PHYB (Phytochrome B), Arabidopsis thaliana [P14713]

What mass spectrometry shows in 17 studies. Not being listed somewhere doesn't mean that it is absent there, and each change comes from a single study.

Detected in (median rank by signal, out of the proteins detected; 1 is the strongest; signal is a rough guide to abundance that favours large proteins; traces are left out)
  seed: no. 2300 of 7800 (1 study)
  dry seed: no. 1900 of 2800 (1 study)
  root: no. 3100 of 6600 (5 studies, 2100 to 3800)
  seedling: no. 3000 of 6100 (3 studies, 1500 to 3800)
  cell suspension culture: no. 3200 of 4800 (1 study)

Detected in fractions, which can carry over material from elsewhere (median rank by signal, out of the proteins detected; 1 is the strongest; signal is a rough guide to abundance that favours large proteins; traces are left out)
  leaf nuclei, nuclear extract: no. 17 of 1600 (1 study)
  inflorescence, nuclei-enriched extract: no. 800 of 3200 (1 study)

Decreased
  imbibed (48 h) vs after-ripened seeds, monosomal fraction [seeds of Arabidopsis thaliana accession Cvi-0]: 1.9-fold (n=3)

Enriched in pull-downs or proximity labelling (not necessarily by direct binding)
  sorted phyB photobodies vs pre-sorted nuclear extract [nuclear extract from leaves of Arabidopsis thaliana PHYB-GFP phyB-9 plants]: 71-fold (n=2)
  mRACE pull-down of MTF-labelled mitochondria vs wild-type negative control, seedlings [mRACE affinity purifications from seedlings of Arabidopsis thaliana]: 2.4-fold (n=4)
  nuclear TurboID-YFP-NLS vs wild type, both with 50 µM biotin for 3 h [streptavidin pull-downs from 5-day-old Arabidopsis thaliana seedlings]: 3.5-fold (n=3)
  AP1 pull-down vs YFP alone [GFP-trap pull-downs from nuclei of Arabidopsis thaliana shoot tissue]: 5-fold (n=3)
  CHR4 pull-down vs YFP alone [GFP-trap pull-downs from nuclei of Arabidopsis thaliana shoot tissue]: 3.1-fold (n=3)